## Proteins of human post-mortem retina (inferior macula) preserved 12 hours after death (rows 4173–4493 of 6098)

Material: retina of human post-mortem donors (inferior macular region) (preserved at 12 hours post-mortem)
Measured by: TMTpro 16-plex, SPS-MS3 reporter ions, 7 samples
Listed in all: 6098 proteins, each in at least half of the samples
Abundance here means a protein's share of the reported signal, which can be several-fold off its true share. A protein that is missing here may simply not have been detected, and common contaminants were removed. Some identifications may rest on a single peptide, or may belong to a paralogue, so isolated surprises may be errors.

4173. COMMD1 | 11 ppm
4174. TRAPPC14 | 11 ppm
4175. RPL36A | 11 ppm
4176. RHCG | 11 ppm
4177. EFL1 | 11 ppm
4178. LDB1 | 11 ppm
4179. RGL2 | 11 ppm
4180. RASA4B | 11 ppm
4181. PPP4R3B | 11 ppm
4182. AKAP17A | 11 ppm
4183. SYNRG | 11 ppm
4184. ALDH1B1 | 11 ppm
4185. SLC7A14 | 11 ppm
4186. CNST | 11 ppm
4187. ARHGAP12 | 11 ppm
4188. UNK | 11 ppm
4189. AKAP1 | 11 ppm
4190. HECTD3 | 11 ppm
4191. TSPAN7 | 11 ppm
4192. FOXK1 | 11 ppm
4193. ROMO1 | 11 ppm
4194. ARHGAP21 | 11 ppm
4195. USE1 | 11 ppm
4196. ARB2A | 11 ppm
4197. TUBB1 | 11 ppm
4198. CDHR1 | 11 ppm
4199. CDS1 | 11 ppm
4200. RAB6D | 11 ppm
4201. RAB8B | 11 ppm
4202. SRA1 | 11 ppm
4203. RABGAP1L | 11 ppm
4204. TPM2 | 11 ppm
4205. GJD2 | 11 ppm
4206. CNTNAP4 | 11 ppm
4207. NPC1 | 11 ppm
4208. C18orf32 | 11 ppm
4209. MINDY3 | 11 ppm
4210. MOXD1 | 11 ppm
4211. ZNF593OS | 11 ppm
4212. WDR45 | 11 ppm
4213. NCBP3 | 11 ppm
4214. HSPA6 | 11 ppm
4215. UBR3 | 11 ppm
4216. CCDC136 | 11 ppm
4217. CLEC16A | 11 ppm
4218. SMAD2 | 11 ppm
4219. TFIP11 | 11 ppm
4220. SLC4A3 | 11 ppm
4221. APBB1 | 11 ppm
4222. SMAP2 | 11 ppm
4223. NOL4L | 11 ppm
4224. KLHL36 | 11 ppm
4225. ERCC4 | 11 ppm
4226. QRSL1 | 11 ppm
4227. ZFYVE1 | 11 ppm
4228. FBLL1 | 11 ppm
4229. NUBPL | 11 ppm
4230. WBP4 | 11 ppm
4231. EFR3B | 11 ppm
4232. MRPS2 | 11 ppm
4233. AKAP11 | 11 ppm
4234. DDX50 | 11 ppm
4235. DUSP12 | 11 ppm
4236. FGD4 | 11 ppm
4237. FBXO3 | 11 ppm
4238. UCKL1 | 11 ppm
4239. SCN1A | 11 ppm
4240. COMMD10 | 11 ppm
4241. WDR33 | 11 ppm
4242. SQSTM1 | 11 ppm
4243. JAK1 | 11 ppm
4244. PARP2 | 11 ppm
4245. PPCDC | 11 ppm
4246. CNNM2 | 11 ppm
4247. FAM136A | 11 ppm
4248. PPP1R12A | 11 ppm
4249. PLCB3 | 11 ppm
4250. HEPH | 11 ppm
4251. SMIM40 | 11 ppm
4252. PPP1R9A | 11 ppm
4253. ZGPAT | 11 ppm
4254. ZFYVE16 | 11 ppm
4255. ZNF428 | 11 ppm
4256. YTHDF2 | 11 ppm
4257. JCAD | 10 ppm
4258. ELP6 | 10 ppm
4259. SEZ6L2 | 10 ppm
4260. GDPGP1 | 10 ppm
4261. RABEP2 | 10 ppm
4262. DTYMK | 10 ppm
4263. CC2D1B | 10 ppm
4264. INTS4 | 10 ppm
4265. NCBP2AS2 | 10 ppm
4266. SNRPF | 10 ppm
4267. LYST | 10 ppm
4268. PEX3 | 10 ppm
4269. AFF4 | 10 ppm
4270. PIGS | 10 ppm
4271. GUCA1B | 10 ppm
4272. GEMIN4 | 10 ppm
4273. SLC9A6 | 10 ppm
4274. PTRH2 | 10 ppm
4275. MLH1 | 10 ppm
4276. IFT56 | 10 ppm
4277. STARD7 | 10 ppm
4278. KDM3A | 10 ppm
4279. NUP58 | 10 ppm
4280. ATP13A2 | 10 ppm
4281. MED16 | 10 ppm
4282. CNTN2 | 10 ppm
4283. WDR91 | 10 ppm
4284. PALS2 | 10 ppm
4285. VIPAS39 | 10 ppm
4286. ANKRD17 | 10 ppm
4287. LMF2 | 10 ppm
4288. CUL7 | 10 ppm
4289. HEATR1 | 10 ppm
4290. GSTCD | 10 ppm
4291. PYCR2 | 10 ppm
4292. MRM3 | 10 ppm
4293. RUNDC3A | 10 ppm
4294. PPTC7 | 10 ppm
4295. LRRFIP2 | 10 ppm
4296. OPHN1 | 10 ppm
4297. SPECC1L | 10 ppm
4298. TIMM13 | 10 ppm
4299. MAZ | 10 ppm
4300. FBXL17 | 10 ppm
4301. EXOSC2 | 10 ppm
4302. TECPR2 | 10 ppm
4303. UBAP1L | 10 ppm
4304. NRIP3 | 10 ppm
4305. SPOCK2 | 10 ppm
4306. PREX1 | 10 ppm
4307. PRNP | 10 ppm
4308. USP8 | 10 ppm
4309. UBE2E1 | 10 ppm
4310. MGST1 | 10 ppm
4311. PASK | 10 ppm
4312. EP300 | 10 ppm
4313. PLP1 | 10 ppm
4314. LRG1 | 10 ppm
4315. TSPAN31 | 10 ppm
4316. MRPL44 | 10 ppm
4317. POMGNT2 | 10 ppm
4318. MT-CYB | 10 ppm
4319. IKBKG | 10 ppm
4320. COA5 | 10 ppm
4321. MSRA | 10 ppm
4322. NDC1 | 10 ppm
4323. RGS8 | 10 ppm
4324. TAP2 | 10 ppm
4325. ASAP2 | 10 ppm
4326. KIAA1549 | 10 ppm
4327. RPS6KA5 | 9.9 ppm
4328. NLE1 | 9.9 ppm
4329. BPTF | 9.9 ppm
4330. MAPK4 | 9.9 ppm
4331. PDE3A | 9.9 ppm
4332. MRPS7 | 9.9 ppm
4333. ATG9A | 9.9 ppm
4334. SLC25A33 | 9.9 ppm
4335. IQSEC3 | 9.9 ppm
4336. NLN | 9.9 ppm
4337. CLPX | 9.8 ppm
4338. PGS1 | 9.8 ppm
4339. KDM2A | 9.8 ppm
4340. KBTBD4 | 9.8 ppm
4341. NEMP1 | 9.8 ppm
4342. NFYB | 9.8 ppm
4343. ARSB | 9.8 ppm
4344. PAQR4 | 9.7 ppm
4345. ELOF1 | 9.7 ppm
4346. RUFY2 | 9.7 ppm
4347. APOBEC2 | 9.7 ppm
4348. D2HGDH | 9.7 ppm
4349. EFNB2 | 9.7 ppm
4350. TRAF2 | 9.7 ppm
4351. CFHR1 | 9.7 ppm
4352. COMTD1 | 9.6 ppm
4353. DNAJB5 | 9.6 ppm
4354. FARP2 | 9.6 ppm
4355. UAP1L1 | 9.6 ppm
4356. RRP9 | 9.6 ppm
4357. KIDINS220 | 9.6 ppm
4358. RNF121 | 9.6 ppm
4359. TMEM115 | 9.6 ppm
4360. NOC3L | 9.6 ppm
4361. RRS1 | 9.6 ppm
4362. TMEM209 | 9.6 ppm
4363. PTP4A2 | 9.6 ppm
4364. BSCL2 | 9.6 ppm
4365. EFEMP1 | 9.6 ppm
4366. SLC13A5 | 9.5 ppm
4367. NSRP1 | 9.5 ppm
4368. ERCC5 | 9.5 ppm
4369. HYPK | 9.5 ppm
4370. PBX1 | 9.5 ppm
4371. MCC | 9.5 ppm
4372. INTS9 | 9.5 ppm
4373. KPNA2 | 9.5 ppm
4374. SMG6 | 9.5 ppm
4375. FAM171A2 | 9.5 ppm
4376. TSTD1 | 9.5 ppm
4377. INPPL1 | 9.5 ppm
4378. GALNT4 | 9.4 ppm
4379. GGH | 9.4 ppm
4380. RNF7 | 9.4 ppm
4381. OVCA2 | 9.4 ppm
4382. IGHV3-7 | 9.4 ppm
4383. CELSR2 | 9.4 ppm
4384. ERC2 | 9.4 ppm
4385. IGSF21 | 9.4 ppm
4386. COL1A2 | 9.4 ppm
4387. TCF20 | 9.4 ppm
4388. SLC1A1 | 9.4 ppm
4389. LTF | 9.4 ppm
4390. MRPS18B | 9.4 ppm
4391. FXYD6 | 9.4 ppm
4392. RTL8B | 9.3 ppm
4393. PEX19 | 9.3 ppm
4394. BTBD8 | 9.3 ppm
4395. DOCK3 | 9.3 ppm
4396. EBNA1BP2 | 9.3 ppm
4397. VPS37B | 9.3 ppm
4398. MLLT1 | 9.3 ppm
4399. ZNF414 | 9.3 ppm
4400. TBCEL | 9.3 ppm
4401. SMG1 | 9.3 ppm
4402. RBM42 | 9.3 ppm
4403. TAF6L | 9.3 ppm
4404. TRPM1 | 9.3 ppm
4405. GTPBP10 | 9.3 ppm
4406. MRPL20 | 9.3 ppm
4407. CHUK | 9.3 ppm
4408. SYNGR2 | 9.3 ppm
4409. MLST8 | 9.2 ppm
4410. ZMYM3 | 9.2 ppm
4411. RAB3D | 9.2 ppm
4412. DNAAF10 | 9.2 ppm
4413. MVB12B | 9.2 ppm
4414. CLEC2L | 9.2 ppm
4415. BRAP | 9.2 ppm
4416. GALNT1 | 9.2 ppm
4417. PODXL2 | 9.2 ppm
4418. HERPUD2 | 9.2 ppm
4419. MRPL49 | 9.2 ppm
4420. POGLUT1 | 9.2 ppm
4421. LRCH3 | 9.2 ppm
4422. NEO1 | 9.2 ppm
4423. EXOSC5 | 9.2 ppm
4424. DPF2 | 9.1 ppm
4425. ARFGEF3 | 9.1 ppm
4426. GFOD2 | 9.1 ppm
4427. CSTF2T | 9.1 ppm
4428. GMEB1 | 9.1 ppm
4429. GSTA4 | 9.1 ppm
4430. ANAPC7 | 9.1 ppm
4431. C3orf38 | 9.1 ppm
4432. JAKMIP2 | 9 ppm
4433. POP1 | 9 ppm
4434. EXOSC7 | 9 ppm
4435. SEMA4B | 9 ppm
4436. CLDN5 | 9 ppm
4437. FHIP2B | 9 ppm
4438. RB1CC1 | 9 ppm
4439. DNAJC17 | 9 ppm
4440. PRPF18 | 9 ppm
4441. PSMG2 | 9 ppm
4442. ORC4 | 9 ppm
4443. CABP4 | 9 ppm
4444. DHX32 | 9 ppm
4445. YME1L1 | 9 ppm
4446. PPP1CA | 8.9 ppm
4447. SH2B1 | 8.9 ppm
4448. MRPL19 | 8.9 ppm
4449. MRPS30 | 8.9 ppm
4450. NDEL1 | 8.9 ppm
4451. RAPGEF1 | 8.9 ppm
4452. MTX3 | 8.9 ppm
4453. TBPL1 | 8.9 ppm
4454. SLC25A44 | 8.9 ppm
4455. TRAF6 | 8.8 ppm
4456. EIF1AY | 8.8 ppm
4457. SMUG1 | 8.8 ppm
4458. SIK3 | 8.8 ppm
4459. TYMP | 8.8 ppm
4460. GRID2 | 8.8 ppm
4461. CYTH3 | 8.8 ppm
4462. FBXO7 | 8.8 ppm
4463. SRGAP1 | 8.8 ppm
4464. MACIR | 8.8 ppm
4465. IFT172 | 8.7 ppm
4466. CHRNA4 | 8.7 ppm
4467. ATM | 8.7 ppm
4468. SEMA4D | 8.7 ppm
4469. KCNB2 | 8.7 ppm
4470. TRMT6 | 8.7 ppm
4471. GMPR | 8.7 ppm
4472. SMTN | 8.7 ppm
4473. ARHGEF6 | 8.6 ppm
4474. SDHD | 8.6 ppm
4475. GTF2E1 | 8.6 ppm
4476. ARL13B | 8.6 ppm
4477. TMCO1 | 8.6 ppm
4478. DNMT3A | 8.6 ppm
4479. SLC38A1 | 8.6 ppm
4480. RELA | 8.6 ppm
4481. CRB1 | 8.6 ppm
4482. DIMT1 | 8.6 ppm
4483. GNG3 | 8.6 ppm
4484. GCAT | 8.6 ppm
4485. PDHA2 | 8.6 ppm
4486. SLC7A5 | 8.5 ppm
4487. RGS7 | 8.5 ppm
4488. STAC2 | 8.5 ppm
4489. NRBP2 | 8.5 ppm
4490. COA7 | 8.5 ppm
4491. H3C1 | 8.5 ppm
4492. BCO2 | 8.4 ppm
4493. ZSCAN18 | 8.4 ppm